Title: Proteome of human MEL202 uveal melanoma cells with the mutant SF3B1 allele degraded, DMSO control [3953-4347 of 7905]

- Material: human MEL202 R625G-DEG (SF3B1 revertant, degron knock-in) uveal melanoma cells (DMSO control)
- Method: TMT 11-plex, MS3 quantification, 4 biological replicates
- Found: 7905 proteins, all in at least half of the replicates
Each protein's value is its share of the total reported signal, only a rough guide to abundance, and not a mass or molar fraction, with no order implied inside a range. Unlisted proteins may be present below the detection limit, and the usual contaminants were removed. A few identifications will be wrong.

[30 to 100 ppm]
Angio-associated migratory cell protein (AAMP) [Q13685]; sn-1-specific diacylglycerol lipase ABHD11 (ABHD11) [Q8NFV4]; Lysophosphatidylserine lipase ABHD12 (ABHD12) [Q8N2K0]; BRISC complex subunit Abraxas 2 (ABRAXAS2) [Q15018]; Malonate--CoA ligase ACSF3, mitochondrial (ACSF3) [Q4G176]; Gamma-adducin (ADD3) [Q9UEY8]; Adipose-secreted signaling protein (ADISSP) [Q9GZN8]; Arf-GAP with GTPase, ANK repeat and PH domain-containing protein 3 (AGAP3) [Q96P47]; 1-acyl-sn-glycerol-3-phosphate acyltransferase gamma (AGPAT3) [Q9NRZ7]; Ferroptosis suppressor protein 1 (AIFM2) [Q9BRQ8]; UDP-N-acetylglucosamine transferase subunit ALG13 (ALG13) [Q9NP73]; Activating molecule in BECN1-regulated autophagy protein 1 (AMBRA1) [Q9C0C7]; N-acetylglucosamine-6-phosphate deacetylase (AMDHD2) [Q9Y303]; Anaphase-promoting complex subunit 2 (ANAPC2) [Q9UJX6]; Ankyrin repeat and MYND domain-containing protein 2 (ANKMY2) [Q8IV38]; Ankyrin repeat domain-containing protein 27 (ANKRD27) [Q96NW4]; Ankyrin repeat domain-containing protein 31 (ANKRD31) [Q8N7Z5].
tRNA endonuclease ANKZF1 (ANKZF1) [Q9H8Y5]; Adenomatous polyposis coli protein (APC) [P25054]; MICOS complex subunit MIC26 (APOO) [Q9BUR5]; DCC-interacting protein 13-beta (APPL2) [Q8NEU8]; Rho GTPase-activating protein 39 (ARHGAP39) [Q9C0H5]; AT-rich interactive domain-containing protein 5B (ARID5B) [Q14865]; ADP-ribosylation factor-like protein 3 (ARL3) [P36405]; Actin-related protein 2/3 complex subunit 1A (ARPC1A) [Q92747]; cAMP-regulated phosphoprotein 19 (ARPP19) [P56211]; Arf-GAP with SH3 domain, ANK repeat and PH domain-containing protein 2 (ASAP2) [O43150]; Arginyl-tRNA--protein transferase 1 (ATE1) [O95260]; Autophagy-related protein 9A (ATG9A) [Q7Z3C6]; Serine/threonine-protein kinase ATR (ATR) [Q13535]; Aurora kinase B (AURKB) [Q96GD4]; BAR/IMD domain-containing adapter protein 2-like 2 (BAIAP2L2) [Q6UXY1]; Barrier-to-autointegration factor (BANF1) [O75531]; Branched-chain alpha-ketoacid dehydrogenase kinase (BCKDK) [O14874].
BEN domain-containing protein 3 (BEND3) [Q5T5X7]; Biogenesis of lysosome-related organelles complex 1 subunit 1 (BLOC1S1) [P78537]; BMP-2-inducible protein kinase (BMP2K) [Q9NSY1]; Vesicle transport protein SEC20 (BNIP1) [Q12981]; Biorientation of chromosomes in cell division protein 1 (BOD1) [Q96IK1]; BolA-like protein 2 (BOLA2) [Q9H3K6]; Bromodomain-containing protein 9 (BRD9) [Q9H8M2]; Bromodomain and PHD finger-containing protein 3 (BRPF3) [Q9ULD4]; Ester hydrolase C11orf54 (C11orf54) [Q9H0W9]; Protein C10 (C12orf57) [Q99622]; Protein C15orf38-AP3S2 (C15orf38-AP3S2) [A0A0A6YYH1]; Mitochondrial protein C2orf69 (C2orf69) [Q8N8R5]; Complement C4-A (C4A) [P0C0L4]; UPF0489 protein C5orf22 (C5orf22) [Q49AR2]; Probable cysteine--tRNA ligase, mitochondrial (CARS2) [Q9HA77]; Caspase-3 (CASP3) [P42574]; E3 SUMO-protein ligase CBX4 (CBX4) [O00257].
Thyroid transcription factor 1-associated protein 26 (CCDC59) [Q9P031]; G2/mitotic-specific cyclin-B1 (CCNB1) [P14635]; Cyclin-T1 (CCNT1) [O60563]; Translation initiation factor eIF2 assembly protein (CDC123) [O75794]; Cdc42 effector protein 1 (CDC42EP1) [Q00587]; Borealin (CDCA8) [Q53HL2]; Cadherin-2 (CDH2) [P19022]; CDKN2AIP N-terminal-like protein (CDKN2AIPNL) [Q96HQ2]; Major centromere autoantigen B (CENPB) [P07199]; Centromere protein C (CENPC) [Q03188]; Centromere-associated protein E (CENPE) [Q02224]; Centromere protein Q (CENPQ) [Q7L2Z9]; Centromere protein V (CENPV) [Q7Z7K6]; CGG triplet repeat-binding protein 1 (CGGBP1) [Q9UFW8]; Charged multivesicular body protein 2a (CHMP2A) [O43633]; Creatine kinase B-type (CKB) [P12277]; CLK4-associating serine/arginine rich protein (CLASRP) [Q8N2M8].
Polyribonucleotide 5'-hydroxyl-kinase Clp1 (CLP1) [Q92989]; Claspin (CLSPN) [Q9HAW4]; Metal transporter CNNM3 (CNNM3) [Q8NE01]; COMM domain-containing protein 6 (COMMD6) [Q7Z4G1]; COMM domain-containing protein 7 (COMMD7) [Q86VX2]; COMM domain-containing protein 8 (COMMD8) [Q9NX08]; COMM domain-containing protein 9 (COMMD9) [Q9P000]; COP9 signalosome complex subunit 7a (COPS7A) [Q9UBW8]; Atypical kinase COQ8B, mitochondrial (COQ8B) [Q96D53]; Heme A synthase COX15 (COX15) [Q7KZN9]; Cytochrome c oxidase subunit 6B1 (COX6B1) [P14854]; Cytochrome c oxidase subunit 7A2-like, mitochondrial (COX7A2L) [O14548]; Copine-2 (CPNE2) [Q96FN4]; Copine-8 (CPNE8) [Q86YQ8]; Cyclic AMP-responsive element-binding protein 1 (CREB1) [P16220]; CXXC-type zinc finger protein 1 (CXXC1) [Q9P0U4]; Disabled homolog 2 (DAB2) [P98082].
Dolichyl-diphosphooligosaccharide--protein glycosyltransferase subunit DAD1 (DAD1) [P61803]; Dynactin subunit 4 (DCTN4) [Q9UJW0]; Phospholipase DDHD1 (DDHD1) [Q8NEL9]; Dihydroorotate dehydrogenase (quinone), mitochondrial (DHODH) [Q02127]; Probable ATP-dependent RNA helicase DHX34 (DHX34) [Q14147]; Disks large homolog 1 (DLG1) [Q12959]; Dynein axonemal heavy chain 12 (DNAH12) [Q6ZR08]; DnaJ homolog subfamily B member 14 (DNAJB14) [Q8TBM8]; Deoxyribonuclease-2-alpha (DNASE2) [O00115]; Dr1-associated corepressor (DRAP1) [Q14919]; Denticleless protein homolog (DTL) [Q9NZJ0]; Dymeclin (DYM) [Q7RTS9]; Golgi SNAP receptor complex member 2 (E7EQ34); Ethylmalonyl-CoA decarboxylase (ECHDC1) [Q9NTX5]; Evolutionarily conserved signaling intermediate in Toll pathway, mitochondrial (ECSIT) [Q9BQ95]; Probable RNA-binding protein EIF1AD (EIF1AD) [Q8N9N8]; ETS-related transcription factor Elf-1 (ELF1) [P32519].
ELMO domain-containing protein 2 (ELMOD2) [Q8IZ81]; Elongator complex protein 5 (ELP5) [Q8TE02]; ER membrane protein complex subunit 2 (EMC2) [Q15006]; Endoglin (ENG) [P17813]; Ephrin type-B receptor 4 (EPHB4) [P54760]; EPM2A-interacting protein 1 (EPM2AIP1) [Q7L775]; Epsin-1 (EPN1) [Q9Y6I3]; Receptor tyrosine-protein kinase erbB-3 (ERBB3) [P21860]; Endoplasmic reticulum-Golgi intermediate compartment protein 2 (ERGIC2) [Q96RQ1]; Endoplasmic reticulum lectin 1 (ERLEC1) [Q96DZ1]; Splicing factor ESS-2 homolog (ESS2) [Q96DF8]; Ecotropic viral integration site 5 protein homolog (EVI5) [O60447]; Exosome complex component CSL4 (EXOSC1) [Q9Y3B2]; Exosome complex component RRP4 (EXOSC2) [Q13868]; 2-oxoisovalerate dehydrogenase subunit alpha (F5H5P2); Protein FAM107B (FAM107B) [Q9H098]; Protein FAM98B (FAM98B) [Q52LJ0].
F-box only protein 21 (FBXO21) [O94952]; F-box only protein 28 (FBXO28) [Q9NVF7]; F-BAR domain only protein 2 (FCHO2) [Q0JRZ9]; FYVE, RhoGEF and PH domain-containing protein 1 (FGD1) [P98174]; Acidic fibroblast growth factor intracellular-binding protein (FIBP) [O43427]; Mitochondrial fission 1 protein (FIS1) [Q9Y3D6]; Peptidyl-prolyl cis-trans isomerase FKBP2 (FKBP2) [P26885]; FAD synthase (FLAD1) [Q8NFF5]; Ketosamine-3-kinase (FN3KRP) [Q9HA64]; Forkhead box protein K2 (FOXK2) [Q01167]; FAD-dependent oxidoreductase domain-containing protein 1 (FOXRED1) [Q96CU9]; GRB2-associated-binding protein 2 (GAB2) [Q9UQC2]; N-acetylgalactosamine kinase (GALK2) [Q01415]; GRINL1A combined protein 15 (GCOM1) [H8Y6P7]; Ganglioside-induced differentiation-associated protein 2 (GDAP2) [Q9NXN4]; ADP-ribosylation factor-binding protein GGA3 (GGA3) [Q9NZ52]; Vitamin K-dependent gamma-carboxylase (GGCX) [P38435].
ARF GTPase-activating protein GIT2 (GIT2) [Q14161]; Glycerol kinase (GK) [P32189]; Guanine nucleotide-binding protein G(I)/G(S)/G(O) subunit gamma-2 (GNG2) [P59768]; Glucosamine-6-phosphate deaminase 2 (GNPDA2) [Q8TDQ7]; Glucosamine 6-phosphate N-acetyltransferase (GNPNAT1) [Q96EK6]; G protein-regulated inducer of neurite outgrowth 1 (GPRIN1) [Q7Z2K8]; Phospholipid hydroperoxide glutathione peroxidase GPX4 (GPX4) [P36969]; Glycogen synthase kinase-3 alpha (GSK3A) [P49840]; Maleylacetoacetate isomerase (GSTZ1) [O43708]; General transcription factor IIH subunit 2 (GTF2H2) [Q13888]; General transcription factor IIH subunit 3 (GTF2H3) [Q13889]; Histone H1.1 (H1-1) [Q02539]; Probable E3 ubiquitin-protein ligase HERC1 (HERC1) [Q15751]; Hypoxia-inducible factor 1-alpha inhibitor (HIF1AN) [Q9NWT6]; HLA class I histocompatibility antigen, A alpha chain (HLA-A) [P04439]; Homeobox-containing protein 1 (HMBOX1) [Q6NT76]; Hyaluronan mediated motility receptor (HMMR) [O75330].
15-hydroxyprostaglandin dehydrogenase [NAD(+)] (HPGD) [P15428]; Heat shock protein beta-2 (HSPB2) [Q16082]; Serine protease HTRA2, mitochondrial (HTRA2) [O43464]; Huntingtin-interacting protein K (HYPK) [Q9NX55]; Isocitrate dehydrogenase [NAD] subunit alpha, mitochondrial (IDH3A) [P50213]; Interferon-induced 35 kDa protein (IFI35) [P80217]; Interferon-induced protein with tetratricopeptide repeats 3 (IFIT3) [O14879]; Intraflagellar transport protein 27 homolog (IFT27) [Q9BW83]; Chromatin-remodeling ATPase INO80 (INO80) [Q9ULG1]; Integrator complex subunit 14 (INTS14) [Q96SY0]; Integrator complex subunit 2 (INTS2) [Q9H0H0]; Integrator complex subunit 5 (INTS5) [Q6P9B9]; Integrator complex subunit 7 (INTS7) [Q9NVH2]; Integrator complex subunit 8 (INTS8) [Q75QN2]; Importin-13 (IPO13) [O94829]; IQ motif and SEC7 domain-containing protein 1 (IQSEC1) [Q6DN90]; Iron-sulfur cluster assembly 1 homolog, mitochondrial (ISCA1) [Q9BUE6].
Intersectin-2 (ITSN2) [Q9NZM3]; Cysteine-rich protein 2-binding protein (KAT14) [Q9H8E8]; Histone acetyltransferase KAT2A (KAT2A) [Q92830]; BTB/POZ domain-containing adapter for CUL3-mediated RhoA degradation protein 3 (KCTD10) [Q9H3F6]; Lysine-specific demethylase 4A (KDM4A) [O75164]; Alpha-ketoglutarate dehydrogenase component 4 (KGD4) [P82909]; Kelch domain-containing protein 4 (KLHDC4) [Q8TBB5]; Histone-lysine N-methyltransferase 2A (KMT2A) [Q03164]; L-2-hydroxyglutarate dehydrogenase, mitochondrial (L2HGDH) [Q9H9P8]; Laminin subunit beta-2 (LAMB2) [P55268]; Protein LIAT1 (LIAT1) [Q6ZQX7]; LIX1-like protein (LIX1L) [Q8IVB5]; Protein LLP homolog (LLPH) [Q9BRT6]; Leucyl-cystinyl aminopeptidase (LNPEP) [Q9UIQ6]; Lon protease homolog 2, peroxisomal (LONP2) [Q86WA8]; Lysophospholipid acyltransferase 5 (LPCAT3) [Q6P1A2]; Ligand-dependent nuclear receptor-interacting factor 1 (LRIF1) [Q5T3J3].
U6 snRNA-associated Sm-like protein LSm7 (LSM7) [Q9UK45]; Acyl-protein thioesterase 1 (LYPLA1) [O75608]; Leucine zipper putative tumor suppressor 2 (LZTS2) [Q9BRK4]; Macoilin (MACO1) [Q8N5G2]; Transcription factor MafG (MAFG) [O15525]; m-AAA protease-interacting protein 1, mitochondrial (MAIP1) [Q8WWC4]; Mannosyl-oligosaccharide 1,2-alpha-mannosidase IB (MAN1A2) [O60476]; Alpha-mannosidase 2 (MAN2A1) [Q16706]; Dual specificity mitogen-activated protein kinase kinase 7 (MAP2K7) [O14733]; MAP7 domain-containing protein 3 (MAP7D3) [Q8IWC1]; Methyl-CpG-binding domain protein 1 (MBD1) [Q9UIS9]; Membrane-bound acylglycerophosphatidylinositol O-acyltransferase MBOAT7 (MBOAT7) [Q96N66]; Mediator of RNA polymerase II transcription subunit 13 (MED13) [Q9UHV7]; Mediator of RNA polymerase II transcription subunit 8 (MED8) [Q96G25]; Myocyte-specific enhancer factor 2C (MEF2C) [Q06413]; Protein MEMO1 (MEMO1) [Q9Y316]; Menin (MEN1) [O00255].
RNA-binding protein MEX3A (MEX3A) [A1L020]; Methylated-DNA--protein-cysteine methyltransferase (MGMT) [P16455]; Migration and invasion enhancer 1 (MIEN1) [Q9BRT3]; Mesoderm induction early response protein 1 (MIER1) [Q8N108]; Methylmalonic aciduria type A protein, mitochondrial (MMAA) [Q8IVH4]; Myelin protein zero-like protein 1 (MPZL1) [O95297]; C-type mannose receptor 2 (MRC2) [Q9UBG0]; Large ribosomal subunit protein bL17m (MRPL17) [Q9NRX2]; Large ribosomal subunit protein uL18m (MRPL18) [Q9H0U6]; Large ribosomal subunit protein mL51 (MRPL51) [Q4U2R6]; Small ribosomal subunit protein bS6m (MRPS6) [P82932]; Mitochondrial fission regulator 1 (MTFR1) [Q15390]; Methylenetetrahydrofolate reductase (NADPH) (MTHFR) [P42898]; Translation initiation factor IF-3, mitochondrial (MTIF3) [Q9H2K0]; Phosphatidylinositol-3,5-bisphosphate 3-phosphatase MTMR2 (MTMR2) [Q13614]; Methionine synthase reductase (MTRR) [Q9UBK8]; Multivesicular body subunit 12A (MVB12A) [Q96EY5].
N-alpha-acetyltransferase 16, NatA auxiliary subunit (NAA16) [Q6N069]; Alpha-N-acetylglucosaminidase (NAGLU) [P54802]; Neuron navigator 2 (NAV2) [Q8IVL1]; NADH dehydrogenase [ubiquinone] 1 alpha subcomplex subunit 6 (NDUFA6) [P56556]; Protein arginine methyltransferase NDUFAF7, mitochondrial (NDUFAF7) [Q7L592]; NADH dehydrogenase [ubiquinone] 1 beta subcomplex subunit 8, mitochondrial (NDUFB8) [O95169]; NADH dehydrogenase [ubiquinone] iron-sulfur protein 8, mitochondrial (NDUFS8) [O00217]; Enhancer of filamentation 1 (NEDD9) [Q14511]; Nucleolus and neural progenitor protein (NEPRO) [Q6NW34]; Neugrin (NGRN) [Q9NPE2]; 60S ribosome subunit biogenesis protein NIP7 homolog (NIP7) [Q9Y221]; NK-tumor recognition protein (NKTR) [P30414]; Nucleoside diphosphate kinase, mitochondrial (NME4) [O00746]; Polynucleotide 5'-hydroxyl-kinase NOL9 (NOL9) [Q5SY16]; Nuclear receptor subfamily 4 group A member 3 (NR4A3) [Q92570]; Protein FAN (NSMAF) [Q92636]; Non-structural maintenance of chromosomes element 3 homolog (NSMCE3) [Q96MG7].
Non-structural maintenance of chromosomes element 4 homolog A (NSMCE4A) [Q9NXX6]; Kinetochore protein Nuf2 (NUF2) [Q9BZD4]; Numb-like protein (NUMBL) [Q9Y6R0]; Nucleoporin NUP35 (NUP35) [Q8NFH5]; Obscurin-like protein 1 (OBSL1) [O75147]; Origin recognition complex subunit 4 (ORC4) [O43929]; Origin recognition complex subunit 6 (ORC6) [Q9Y5N6]; Oxysterol-binding protein-related protein 11 (OSBPL11) [Q9BXB4]; Oxysterol-binding protein-related protein 2 (OSBPL2) [Q9H1P3]; Osteoclast-stimulating factor 1 (OSTF1) [Q92882]; Polyadenylate-binding protein-interacting protein 2 (PAIP2) [Q9BPZ3]; Serine/threonine-protein kinase PAK 1 (PAK1) [Q13153]; Protein mono-ADP-ribosyltransferase PARP4 (PARP4) [Q9UKK3]; POZ-, AT hook-, and zinc finger-containing protein 1 (PATZ1) [Q9HBE1]; [Pyruvate dehydrogenase [acetyl-transferring]]-phosphatase 1, mitochondrial (PDP1) [Q9P0J1]; Retrotransposon-derived protein PEG10 (PEG10) [Q86TG7]; Peroxisomal ATPase PEX1 (PEX1) [O43933].
Peroxisomal membrane protein PEX14 (PEX14) [O75381]; 6-phosphofructo-2-kinase/fructose-2,6-bisphosphatase 3 (PFKFB3) [Q16875]; Membrane-associated progesterone receptor component 1 (PGRMC1) [O00264]; PHD finger protein 23 (PHF23) [Q9BUL5]; Phosphatidylinositol 5-phosphate 4-kinase type-2 gamma (PIP4K2C) [Q8TBX8]; Phosphatidylserine decarboxylase proenzyme, mitochondrial (PISD) [Q9UG56]; 1-phosphatidylinositol 4,5-bisphosphate phosphodiesterase eta-1 (PLCH1) [Q4KWH8]; Serine/threonine-protein kinase PLK1 (PLK1) [P53350]; Patatin-like phospholipase domain-containing protein 6 (PNPLA6) [Q8IY17]; DNA polymerase epsilon subunit 3 (POLE3) [Q9NRF9]; DNA-directed RNA polymerase II subunit RPB4 (POLR2D) [O15514]; DNA-directed RNA polymerases I, II, and III subunit RPABC1 (POLR2E) [P19388]; DNA-directed RNA polymerases I, II, and III subunit RPABC3 (POLR2H) [P52434]; DNA-directed RNA polymerase III subunit RPC4 (POLR3D) [P05423]; DNA-directed RNA polymerase III subunit RPC5 (POLR3E) [Q9NVU0]; DNA-directed RNA polymerase III subunit RPC6 (POLR3F) [Q9H1D9]; DNA-directed RNA polymerase III subunit RPC7 (POLR3G) [O15318].
Phosphopantothenate--cysteine ligase (PPCS) [Q9HAB8]; Periphilin-1 (PPHLN1) [Q8NEY8]; Serine/threonine-protein phosphatase PP1-beta catalytic subunit (PPP1CB) [P62140]; Protein phosphatase 1 regulatory subunit 12C (PPP1R12C) [Q9BZL4]; Phostensin (PPP1R18) [Q6NYC8]; Neurabin-1 (PPP1R9A) [Q9ULJ8]; Serine/threonine-protein phosphatase 6 regulatory subunit 1 (PPP6R1) [Q9UPN7]; Serine/threonine-protein kinase D3 (PRKD3) [O94806]; Protein arginine N-methyltransferase 9 (PRMT9) [Q6P2P2]; Vitamin K-dependent protein S (PROS1) [P07225]; Pre-mRNA-splicing factor 18 (PRPF18) [Q99633]; 26S proteasome non-ATPase regulatory subunit 10 (PSMD10) [O75832]; Proteasome inhibitor PI31 subunit (PSMF1) [Q92530]; Pentatricopeptide repeat-containing protein 2, mitochondrial (PTCD2) [Q8WV60]; Prostaglandin F2 receptor negative regulator (PTGFRN) [Q9P2B2]; Tyrosine-protein phosphatase non-receptor type 2 (PTPN2) [P17706]; Tyrosine-protein phosphatase non-receptor type 9 (PTPN9) [P43378].
Receptor-type tyrosine-protein phosphatase alpha (PTPRA) [P18433]; Receptor-type tyrosine-protein phosphatase gamma (PTPRG) [P23470]; Nicotinate-nucleotide pyrophosphorylase [carboxylating] (QPRT) [Q15274]; Ras-related protein Rab-39A (RAB39A) [Q14964]; Ras-related protein Rab-3A (RAB3A) [P20336]; Ras-related protein Rab-9A (RAB9A) [P51151]; Ral GTPase-activating protein subunit alpha-1 (RALGAPA1) [Q6GYQ0]; Rap guanine nucleotide exchange factor 1 (RAPGEF1) [Q13905]; RNA binding protein fox-1 homolog 2 (RBFOX2) [O43251]; Ribosomal biogenesis factor (RBIS) [Q8N0T1]; RNA-binding motif, single-stranded-interacting protein 1 (RBMS1) [P29558]; RNA-binding protein with multiple splicing 2 (RBPMS2) [Q6ZRY4]; ATP-dependent DNA helicase Q4 (RECQL4) [O94761]; ATP-dependent DNA helicase Q5 (RECQL5) [O94762]; Proto-oncogene c-Rel (REL) [Q04864]; RAB11-binding protein RELCH (RELCH) [Q9P260]; MHC class II regulatory factor RFX1 (RFX1) [P22670].
Inactive rhomboid protein 2 (RHBDF2) [Q6PJF5]; Chaperone Ric-8B (RIC8B) [Q9NVN3]; RAD50-interacting protein 1 (RINT1) [Q6NUQ1]; E3 ubiquitin-protein ligase RNF14 (RNF14) [Q9UBS8]; RING finger protein 214 (RNF214) [Q8ND24]; Large ribosomal subunit protein P1 (RPLP1) [P05386]; Ribosomal protein S6 kinase delta-1 (RPS6KC1) [Q96S38]; Reticulon-3 (RTN3) [O95197]; RWD domain-containing protein 1 (RWDD1) [Q9H446]; Protein Smaug homolog 1 (SAMD4A) [Q9UPU9]; Small COPII coat GTPase SAR1B (SAR1B) [Q9Y6B6]; Thialysine N-epsilon-acetyltransferase (SAT2) [Q96F10]; Protein SCO1 homolog, mitochondrial (SCO1) [O75880]; Succinate dehydrogenase assembly factor 4, mitochondrial (SDHAF4) [Q5VUM1]; Protein transport protein Sec24D (SEC24D) [O94855]; Selenocysteine insertion sequence-binding protein 2-like (SECISBP2L) [Q93073]; Selenide, water dikinase 1 (SEPHS1) [P49903].
Spindle and kinetochore-associated protein 3 (SKA3) [Q8IX90]; Mitochondrial outer membrane protein SLC25A46 (SLC25A46) [Q96AG3]; Zinc transporter 7 (SLC30A7) [Q8NEW0]; Probable RNA polymerase II nuclear localization protein SLC7A6OS (SLC7A6OS) [Q96CW6]; Large neutral amino acids transporter small subunit 2 (SLC7A8) [Q9UHI5]; Stromal membrane-associated protein 1 (SMAP1) [Q8IYB5]; Telomerase-binding protein EST1A (SMG6) [Q86US8]; U2 small nuclear ribonucleoprotein B'' (SNRPB2) [P08579]; Sorting nexin-7 (SNX7) [Q9UNH6]; Kinetochore protein Spc24 (SPC24) [Q8NBT2]; Signal peptidase complex subunit 1 (SPCS1) [Q9Y6A9]; Protein spire homolog 1 (SPIRE1) [Q08AE8]; SPRY domain-containing protein 7 (SPRYD7) [Q5W111]; Protein SPT2 homolog (SPTY2D1) [Q68D10]; Stimulator of interferon genes protein (STING1) [Q86WV6]; Syntaxin-4 (STX4) [Q12846]; Syntaxin-5 (STX5) [Q13190].
Small ubiquitin-related modifier 3 (SUMO3) [P55854]; TGF-beta-activated kinase 1 and MAP3K7-binding protein 1 (TAB1) [Q15750]; Transcriptional adapter 1 (TADA1) [Q96BN2]; TBC1 domain family member 10A (TBC1D10A) [Q9BXI6]; Tyrosyl-DNA phosphodiesterase 2 (TDP2) [O95551]; Transcriptional enhancer factor TEF-5 (TEAD3) [Q99594]; Dimethyladenosine transferase 1, mitochondrial (TFB1M) [Q8WVM0]; 52 kDa repressor of the inhibitor of the protein kinase (THAP12) [O43422]; Putative divalent cation/proton antiporter TMEM165 (TMEM165) [Q9HC07]; Sigma intracellular receptor 2 (TMEM97) [Q5BJF2]; Thioredoxin-related transmembrane protein 2 (TMX2) [Q9Y320]; EKC/KEOPS complex subunit TP53RK (TP53RK) [Q96S44]; Trafficking protein particle complex subunit 2-like protein (TRAPPC2L) [H3BP13]; Tripartite motif-containing protein 16 (TRIM16) [O95361]; Tripartite motif-containing protein 2 (TRIM2) [Q9C040]; Tripartite motif-containing protein 5 (TRIM5) [Q9C035]; TRIO and F-actin-binding protein (TRIOBP) [Q9H2D6].
Activating signal cointegrator 1 (TRIP4) [Q15650]; Multifunctional methyltransferase subunit TRM112-like protein (TRMT112) [Q9UI30]; tRNA (uracil-5-)-methyltransferase homolog A (TRMT2A) [Q8IZ69]; Transient receptor potential cation channel subfamily M member 7 (TRPM7) [Q96QT4]; Zinc finger transcription factor Trps1 (TRPS1) [Q9UHF7]; tRNA-splicing endonuclease subunit Sen15 (TSEN15) [Q8WW01]; tRNA-splicing endonuclease subunit Sen54 (TSEN54) [Q7Z6J9]; Tetraspanin-6 (TSPAN6) [O43657]; Transcription termination factor 1 (TTF1) [Q15361]; Tubulin alpha-8 chain (TUBA8) [Q9NY65]; Tubulin beta-2A chain (TUBB2A) [Q13885]; Ubiquitin-like modifier-activating enzyme 5 (UBA5) [Q9GZZ9]; Ubiquitin-associated protein 1 (UBAP1) [Q9NZ09]; Ubiquitin-conjugating enzyme E2 Q1 (UBE2Q1) [Q7Z7E8]; UDP-glucose:glycoprotein glucosyltransferase 2 (UGGT2) [Q9NYU1]; Uracil-DNA glycosylase (UNG) [P13051]; Regulator of nonsense transcripts 3B (UPF3B) [Q9BZI7].
Uridine phosphorylase 1 (UPP1) [Q16831]; Ubiquitin carboxyl-terminal hydrolase 16 (USP16) [Q9Y5T5]; Ubiquitin carboxyl-terminal hydrolase 34 (USP34) [Q70CQ2]; Protein UXT (UXT) [Q9UBK9]; Vesicle transport through interaction with t-SNAREs homolog 1B (VTI1B) [Q9UEU0]; Actin-binding protein WASF2 (WASF2) [Q9Y6W5]; WD repeat-containing protein 62 (WDR62) [O43379]; Wolframin (WFS1) [O76024]; WAS/WASL-interacting protein family member 2 (WIPF2) [Q8TF74]; Solute carrier family 53 member 1 (XPR1) [Q9UBH6]; Xylulose kinase (XYLB) [O75191]; Ubiquitin thioesterase OTU1 (YOD1) [Q5VVQ6]; Zinc finger CCHC domain-containing protein 17 (ZCCHC17) [Q9NP64]; Zinc finger CCHC domain-containing protein 9 (ZCCHC9) [Q8N567]; AN1-type zinc finger protein 5 (ZFAND5) [O76080]; Zinc finger FYVE domain-containing protein 1 (ZFYVE1) [Q9HBF4]; Zinc finger protein with KRAB and SCAN domains 1 (ZKSCAN1) [P17029].
Zinc finger protein with KRAB and SCAN domains 2 (ZKSCAN2) [Q63HK3]; Zinc finger MYM-type protein 1 (ZMYM1) [Q5SVZ6]; Zinc finger protein 430 (ZNF430) [Q9H8G1]; Zinc-regulated GTPase metalloprotein activator 1B (ZNG1B) [Q8IUF1].